# Pseudomonas putida PP_4295, Transcriptional regulator, TetR family [Q88F05]

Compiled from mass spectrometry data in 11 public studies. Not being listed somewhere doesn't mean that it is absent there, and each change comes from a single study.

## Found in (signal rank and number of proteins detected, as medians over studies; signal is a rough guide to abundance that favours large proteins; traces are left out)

  cultured cells; no. 1100 of 2000 (11 studies, middle half 1000 to 1300)

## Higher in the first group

  1 g/L isoprenol vs glucose — Pseudomonas putida KT2440 wild-type cells carrying plasmid pTE518 — quantified only in 1 g/L isoprenol (n=2)

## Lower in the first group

  CRISPRi PP_0368+PP_0528+PP_0812 vs control strain — Pseudomonas putida KT2440 CRISPRi strains engineered for isoprenol production — 2.5× (n=3)